# Proteome of primary human umbilical vein endothelial cells 48 h after mock exposure (rows 1–324 of 1944)

Primary endothelial cells isolated from human umbilical veins were cultured and exposed for 1 h to conditioned medium from uninfected Vero cells, the same medium used to grow the SARS-CoV-2 stock. This serves as the control for virus exposure. The cells were then kept in basal endothelial medium and harvested 48 h later for label-free shotgun proteomics.

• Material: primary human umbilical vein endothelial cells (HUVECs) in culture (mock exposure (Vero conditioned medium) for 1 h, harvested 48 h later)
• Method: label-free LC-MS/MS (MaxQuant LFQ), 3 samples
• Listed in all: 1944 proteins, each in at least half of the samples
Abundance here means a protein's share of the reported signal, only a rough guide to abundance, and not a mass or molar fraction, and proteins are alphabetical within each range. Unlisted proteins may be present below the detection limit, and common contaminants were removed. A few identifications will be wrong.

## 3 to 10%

| Symbol | Description |
| --- | --- |
| ACTG1 | Actin, cytoplasmic 2 |
| VIM | Vimentin |

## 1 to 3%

| Gene name | Name |
| --- | --- |
| ANXA2/ANXA2P2 | Annexin A2 |
| FLNB | Filamin-B |
| HSP90AA1 | Heat shock protein HSP 90-alpha |
| HSP90B1 | Endoplasmin |
| HSPA5 | Endoplasmic reticulum chaperone BiP |
| MYH9 | Myosin-9 |
| TMSB4X | Thymosin beta-4 |

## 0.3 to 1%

| Symbol | Protein |
| --- | --- |
| ACTN4 | Alpha-actinin-4 |
| AHNAK | Neuroblast differentiation-associated protein AHNAK |
| ALDOA | Fructose-bisphosphate aldolase A |
| ANXA1 | Annexin A1 |
| ATP5F1B | ATP synthase F(1) complex subunit beta, mitochondrial |
| CALM3/CALM2/CALM1 | Calmodulin-3 |
| CALR | Calreticulin |
| CFL1 | Cofilin-1 |
| EEF1A1/EEF1A1P5 | Elongation factor 1-alpha 1 |
| EEF2 | Elongation factor 2 |
| ENO1 | Alpha-enolase |
| FLNA | Filamin-A |
| FN1 | Fibronectin |
| GAPDH | Glyceraldehyde-3-phosphate dehydrogenase |
| H2AC14/H2AC12/H2AJ/… | Histone H2A type 1-J |
| H2BC13/H2BC14/H2BC15/… | Histone H2B type 1-L |
| H4C1 | Histone H4 |
| HMGB1 | High mobility group protein B1 |
| HNRNPA1/HNRNPA1L2 | Heterogeneous nuclear ribonucleoprotein A1 |
| HNRNPA2B1 | Heterogeneous nuclear ribonucleoproteins A2/B1 |
| HNRNPA3 | Heterogeneous nuclear ribonucleoprotein A3 |
| HNRNPC/HNRNPCL1/HNRNPCL2 | Heterogeneous nuclear ribonucleoproteins C1/C2 |
| HNRNPU | Heterogeneous nuclear ribonucleoprotein U |
| HSP90AB1 | Heat shock protein HSP 90-beta |
| HSPA8 | Heat shock cognate 71 kDa protein |
| HSPB1 | Heat shock protein beta-1 |
| HSPD1 | 60 kDa heat shock protein, mitochondrial |
| HSPG2 | Basement membrane-specific heparan sulfate proteoglycan core protein |
| LGALS1 | Galectin-1 |
| LMNA | Prelamin-A/C |
| MSN | Moesin |
| NCL | Nucleolin |
| NPM1 | Nucleophosmin |
| P4HB | Protein disulfide-isomerase |
| PDIA3 | Protein disulfide-isomerase A3 |
| PDIA4 | Protein disulfide-isomerase A4 |
| PFN1 | Profilin-1 |
| PKM | Pyruvate kinase PKM |
| PLEC | Plectin |
| PPIA | Peptidyl-prolyl cis-trans isomerase A |
| PRDX1 | Peroxiredoxin-1 |
| TAGLN2 | Transgelin-2 |
| TGM2 | Protein-glutamine gamma-glutamyltransferase 2 |
| TKT | Transketolase |
| TLN1 | Talin-1 |
| TMSB10 | Thymosin beta-10 |
| TPM4 | Tropomyosin alpha-4 chain |
| TUBA1B | Tubulin alpha-1B chain |
| TUBB4B | Tubulin beta-4B chain |
| TXNDC5 | Thioredoxin domain-containing protein 5 |
| VCP | Transitional endoplasmic reticulum ATPase |
| VWF | von Willebrand factor |
| YWHAE | 14-3-3 protein epsilon |
| YWHAZ | 14-3-3 protein zeta/delta |

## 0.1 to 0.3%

| Gene | Name |
| --- | --- |
| ACTN1 | Alpha-actinin-1 |
| AKAP12 | A-kinase anchor protein 12 |
| ALDH1A1 | Aldehyde dehydrogenase 1A1 |
| ANXA5 | Annexin A5 |
| ANXA6 | Annexin A6 |
| ARHGDIA | Rho GDP-dissociation inhibitor 1 |
| ATP5F1A | ATP synthase F(1) complex subunit alpha, mitochondrial |
| BASP1 | Brain acid soluble protein 1 |
| CALD1 | Caldesmon |
| CALU | Calumenin |
| CAP1 | Adenylyl cyclase-associated protein 1 |
| CAV1 | Caveolin-1 |
| CAVIN1 | Caveolae-associated protein 1 |
| CCN1 | CCN family member 1 |
| CCT2 | T-complex protein 1 subunit beta |
| CCT3 | T-complex protein 1 subunit gamma |
| CCT5 | T-complex protein 1 subunit epsilon |
| CCT6A | T-complex protein 1 subunit zeta |
| CCT8 | T-complex protein 1 subunit theta |
| CKAP4 | Cytoskeleton-associated protein 4 |
| CLTC | Clathrin heavy chain 1 |
| CRIP2 | Cysteine-rich protein 2 |
| CSRP1 | Cysteine and glycine-rich protein 1 |
| CTSB | Cathepsin B |
| DYNC1H1 | Cytoplasmic dynein 1 heavy chain 1 |
| EEF1D | Elongation factor 1-delta |
| EFEMP1 | EGF-containing fibulin-like extracellular matrix protein 1 |
| EIF4A1 | Eukaryotic initiation factor 4A-I |
| EIF5A/EIF5AL1 | Eukaryotic translation initiation factor 5A-1 |
| ERH | Enhancer of rudimentary homolog |
| FABP5 | Fatty acid-binding protein 5 |
| FASN | Fatty acid synthase |
| FKBP1A | Peptidyl-prolyl cis-trans isomerase FKBP1A |
| FSCN1 | Fascin |
| GDI2 | Rab GDP dissociation inhibitor beta |
| GSTO1 | Glutathione S-transferase omega-1 |
| GSTP1 | Glutathione S-transferase P |
| H1-2 | Histone H1.2 |
| H3C1/H3-4 | Histone H3.1 |
| HMGA1 | High mobility group protein HMG-I/HMG-Y |
| HMGN2 | Non-histone chromosomal protein HMG-17 |
| HNRNPD | Heterogeneous nuclear ribonucleoprotein D0 |
| HNRNPH1 | Heterogeneous nuclear ribonucleoprotein H |
| HNRNPK | Heterogeneous nuclear ribonucleoprotein K |
| HNRNPM | Heterogeneous nuclear ribonucleoprotein M |
| HSPA1B/HSPA1A | Heat shock 70 kDa protein 1B |
| HSPA9 | Stress-70 protein, mitochondrial |
| HYOU1 | Hypoxia up-regulated protein 1 |
| ILF3 | Interleukin enhancer-binding factor 3 |
| ITGA5 | Integrin alpha-5 |
| ITGB1 | Integrin beta-1 |
| LDHA | L-lactate dehydrogenase A chain |
| LDHB | L-lactate dehydrogenase B chain |
| LMNB1 | Lamin-B1 |
| MAP1B | Microtubule-associated protein 1B |
| MAP4 | Microtubule-associated protein 4 |
| MTPN | Myotrophin |
| MYH10 | Myosin-10 |
| MYL12A/MYL12B/MYL9 | Myosin regulatory light chain 12A |
| MYL6 | Myosin light polypeptide 6 |
| NES | Nestin |
| PARK7 | Parkinson disease protein 7 |
| PDIA6 | Protein disulfide-isomerase A6 |
| PFKP | ATP-dependent 6-phosphofructokinase, platelet type |
| PGAM1 | Phosphoglycerate mutase 1 |
| PGD | 6-phosphogluconate dehydrogenase, decarboxylating |
| PGK1 | Phosphoglycerate kinase 1 |
| PLS3 | Plastin-3 |
| PPIB | Peptidyl-prolyl cis-trans isomerase B |
| PRDX6 | Peroxiredoxin-6 |
| PTBP1 | Polypyrimidine tract-binding protein 1 |
| RACK1 | Small ribosomal subunit protein RACK1 |
| RAN | GTP-binding nuclear protein Ran |
| RBMX/RBMXL1 | RNA-binding motif protein, X chromosome |
| RCN1 | Reticulocalbin-1 |
| RPL10A | Large ribosomal subunit protein uL1 |
| RPL12 | Large ribosomal subunit protein uL11 |
| RPL15 | Large ribosomal subunit protein eL15 |
| RPL23A | Large ribosomal subunit protein uL23 |
| RPL27 | Large ribosomal subunit protein eL27 |
| RPL3 | Large ribosomal subunit protein uL3 |
| RPL4 | Large ribosomal subunit protein uL4 |
| RPL5 | Large ribosomal subunit protein uL18 |
| RPL6 | Large ribosomal subunit protein eL6 |
| RPL7 | Large ribosomal subunit protein uL30 |
| RPL7A | Large ribosomal subunit protein eL8 |
| RPL8 | Large ribosomal subunit protein uL2 |
| RPLP2 | Large ribosomal subunit protein P2 |
| RPS11 | Small ribosomal subunit protein uS17 |
| RPS12 | Small ribosomal subunit protein eS12 |
| RPS3 | Small ribosomal subunit protein uS3 |
| RPS3A | Small ribosomal subunit protein eS1 |
| RPS4X | Small ribosomal subunit protein eS4, X isoform |
| RPS7 | Small ribosomal subunit protein eS7 |
| RRBP1 | Ribosome-binding protein 1 |
| S100A6 | Protein S100-A6 |
| SERBP1 | SERPINE1 mRNA-binding protein 1 |
| SERPINH1 | Serpin H1 |
| SFPQ | Splicing factor, proline- and glutamine-rich |
| SPTAN1 | Spectrin alpha chain, non-erythrocytic 1 |
| SPTBN1 | Spectrin beta chain, non-erythrocytic 1 |
| STIP1 | Stress-induced-phosphoprotein 1 |
| STMN1 | Stathmin |
| SYNCRIP | Heterogeneous nuclear ribonucleoprotein Q |
| TCP1 | T-complex protein 1 subunit alpha |
| THBS1 | Thrombospondin-1 |
| TPI1 | Triosephosphate isomerase |
| TPM3 | Tropomyosin alpha-3 chain |
| TUBB | Tubulin beta chain |
| TUBB6 | Tubulin beta-6 chain |
| TUFM | Elongation factor Tu, mitochondrial |
| UBA1 | Ubiquitin-like modifier-activating enzyme 1 |
| UCHL1 | Ubiquitin carboxyl-terminal hydrolase isozyme L1 |
| VCL | Vinculin |
| WDR1 | WD repeat-containing protein 1 |
| XRCC6 | X-ray repair cross-complementing protein 6 |
| YBX1 | Y-box-binding protein 1 |
| YWHAB | 14-3-3 protein beta/alpha |
| YWHAG | 14-3-3 protein gamma |
| YWHAQ | 14-3-3 protein theta |
| ZYX | Zyxin |

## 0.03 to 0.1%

| Gene | Name |
| --- | --- |
| ACLY | ATP-citrate synthase |
| ACTR3 | Actin-related protein 3 |
| ARCN1 | Coatomer subunit delta |
| ARHGDIB | Rho GDP-dissociation inhibitor 2 |
| ARPC1B | Actin-related protein 2/3 complex subunit 1B |
| BANF1 | Barrier-to-autointegration factor |
| CACYBP | Calcyclin-binding protein |
| CANX | Calnexin |
| CAPZA1 | F-actin-capping protein subunit alpha-1 |
| CAPZB | F-actin-capping protein subunit beta |
| CAVIN2 | Caveolae-associated protein 2 |
| CCT4 | T-complex protein 1 subunit delta |
| CCT7 | T-complex protein 1 subunit eta |
| CLIC1 | Chloride intracellular channel protein 1 |
| CLIC4 | Chloride intracellular channel protein 4 |
| COPA | Coatomer subunit alpha |
| COPB1 | Coatomer subunit beta |
| COPG1 | Coatomer subunit gamma-1 |
| CORO1C | Coronin-1C |
| COTL1 | Coactosin-like protein |
| CTNNA1 | Catenin alpha-1 |
| CTNND1 | Catenin delta-1 |
| CTTN | Src substrate cortactin |
| DBN1 | Drebrin |
| DDX17 | Probable ATP-dependent RNA helicase DDX17 |
| DDX39B | Spliceosome RNA helicase DDX39B |
| DPYSL2 | Dihydropyrimidinase-related protein 2 |
| EEA1 | Early endosome antigen 1 |
| EEF1G | Elongation factor 1-gamma |
| EHD2 | EH domain-containing protein 2 |
| EIF3A | Eukaryotic translation initiation factor 3 subunit A |
| EIF4B | Eukaryotic translation initiation factor 4B |
| EIF4G1 | Eukaryotic translation initiation factor 4 gamma 1 |
| EIF4H | Eukaryotic translation initiation factor 4H |
| EPRS1 | Bifunctional glutamate/proline--tRNA ligase |
| EZR | Ezrin |
| FHL2 | Four and a half LIM domains protein 2 |
| FKBP4 | Peptidyl-prolyl cis-trans isomerase FKBP4 |
| GANAB | Neutral alpha-glucosidase AB |
| GLUD1/GLUD2 | Glutamate dehydrogenase 1, mitochondrial |
| GOT2 | Aspartate aminotransferase, mitochondrial |
| GPI | Glucose-6-phosphate isomerase |
| H1-5 | Histone H1.5 |
| H2AC6/H2AC25/H2AC4 | Histone H2A type 1-C |
| HDGF | Hepatoma-derived growth factor |
| HDLBP | Vigilin |
| HHIP | Hedgehog-interacting protein |
| HNRNPL | Heterogeneous nuclear ribonucleoprotein L |
| HSPA4 | Heat shock 70 kDa protein 4 |
| HSPE1 | 10 kDa heat shock protein, mitochondrial |
| HSPH1 | Heat shock protein 105 kDa |
| IMPDH2 | Inosine-5'-monophosphate dehydrogenase 2 |
| IQGAP1 | Ras GTPase-activating-like protein IQGAP1 |
| KHSRP | Far upstream element-binding protein 2 |
| KPNB1 | Importin subunit beta-1 |
| MARCKS | Myristoylated alanine-rich C-kinase substrate |
| MATR3 | Matrin-3 |
| MCAM | Cell surface glycoprotein MUC18 |
| MDH1 | Malate dehydrogenase, cytoplasmic |
| MDH2 | Malate dehydrogenase, mitochondrial |
| MVP | Major vault protein |
| MYL1/MYL3 | Myosin light chain 1/3, skeletal muscle isoform |
| MYOF | Myoferlin |
| NACA | Nascent polypeptide-associated complex subunit alpha |
| NAMPT | Nicotinamide phosphoribosyltransferase |
| NAP1L1 | Nucleosome assembly protein 1-like 1 |
| NME1 | Nucleoside diphosphate kinase A |
| NME2/NME2P1 | Nucleoside diphosphate kinase B |
| NONO | Non-POU domain-containing octamer-binding protein |
| PA2G4 | Proliferation-associated protein 2G4 |
| PABPC1 | Polyadenylate-binding protein 1 |
| PAICS | Bifunctional phosphoribosylaminoimidazole carboxylase/phosphoribosylaminoimidazole succinocarboxamide synthetase |
| PARP1 | Poly [ADP-ribose] polymerase 1 |
| PCBP1 | Poly(rC)-binding protein 1 |
| PDCD6IP | Programmed cell death 6-interacting protein |
| PDLIM5 | PDZ and LIM domain protein 5 |
| PEBP1 | Phosphatidylethanolamine-binding protein 1 |
| PECAM1 | Platelet endothelial cell adhesion molecule |
| PLIN3 | Perilipin-3 |
| PNP | Purine nucleoside phosphorylase |
| PPA1 | Inorganic pyrophosphatase |
| PRDX2 | Peroxiredoxin-2 |
| PRKCSH | Glucosidase 2 subunit beta |
| PSMB1 | Proteasome subunit beta type-1 |
| PSMC4 | 26S proteasome regulatory subunit 6B |
| PSMD2 | 26S proteasome non-ATPase regulatory subunit 2 |
| PTGES3 | Prostaglandin E synthase 3 |
| RANBP1 | Ran-specific GTPase-activating protein |
| RHOA | Transforming protein RhoA |
| RNH1 | Ribonuclease inhibitor |
| RPL10 | Large ribosomal subunit protein uL16 |
| RPL11 | Large ribosomal subunit protein uL5 |
| RPL13 | Large ribosomal subunit protein eL13 |
| RPL17 | Large ribosomal subunit protein uL22 |
| RPL18 | Large ribosomal subunit protein eL18 |
| RPL21 | Large ribosomal subunit protein eL21 |
| RPL23 | Large ribosomal subunit protein uL14 |
| RPL26/RPL26L1 | Large ribosomal subunit protein uL24 |
| RPL28 | Large ribosomal subunit protein eL28 |
| RPL31 | Large ribosomal subunit protein eL31 |
| RPL35 | Large ribosomal subunit protein uL29 |
| RPL36 | Large ribosomal subunit protein eL36 |
| RPLP0/RPLP0P6 | Large ribosomal subunit protein uL10 |
| RPN1 | Dolichyl-diphosphooligosaccharide--protein glycosyltransferase subunit 1 |
| RPS10 | Small ribosomal subunit protein eS10 |
| RPS13 | Small ribosomal subunit protein uS15 |
| RPS14 | Small ribosomal subunit protein uS11 |
| RPS15 | Small ribosomal subunit protein uS19 |
| RPS17 | Small ribosomal subunit protein eS17 |
| RPS18 | Small ribosomal subunit protein uS13 |
| RPS19 | Small ribosomal subunit protein eS19 |
| RPS2 | Small ribosomal subunit protein uS5 |
| RPS20 | Small ribosomal subunit protein uS10 |
| RPS26/RPS26P11 | Small ribosomal subunit protein eS26 |
| RPS27A | Ubiquitin-ribosomal protein eS31 fusion protein |
| RPS28 | Small ribosomal subunit protein eS28 |
| RPS6 | Small ribosomal subunit protein eS6 |
| RPS8 | Small ribosomal subunit protein eS8 |
| RPSA | Small ribosomal subunit protein uS2 |
| S100A11 | Protein S100-A11 |
| SEPTIN7 | Septin-7 |
| SERPINE1 | Plasminogen activator inhibitor 1 |
| SET/SETSIP | Protein SET |
| SH3BGRL3 | SH3 domain-binding glutamic acid-rich-like protein 3 |
| SLC25A5 | ADP/ATP translocase 2 |
| SNCA | Alpha-synuclein |
| SND1 | Staphylococcal nuclease domain-containing protein 1 |
| SRSF1 | Serine/arginine-rich splicing factor 1 |
| SSB | Lupus La protein |
| TPM1 | Tropomyosin alpha-1 chain |
| TPM2 | Tropomyosin beta chain |
| TPR | Nucleoprotein TPR |
| TPT1 | Translationally-controlled tumor protein |
| TRIM28 | Transcription intermediary factor 1-beta |
| TUBB8 | Tubulin beta-8 chain |
| TXN | Thioredoxin |
| TXNRD1 | Thioredoxin reductase 1, cytoplasmic |
| VDAC1 | Non-selective voltage-gated ion channel VDAC1 |
| WARS1 | Tryptophan--tRNA ligase, cytoplasmic |
| XRCC5 | X-ray repair cross-complementing protein 5 |

The top of the list is dominated by cytoskeletal proteins, with vimentin, cytoplasmic actin and non-muscle myosin-9 leading, alongside ER chaperones such as endoplasmin and BiP. Von Willebrand factor and the basement-membrane proteoglycan perlecan (HSPG2) rank among the more abundant proteins, consistent with endothelial identity.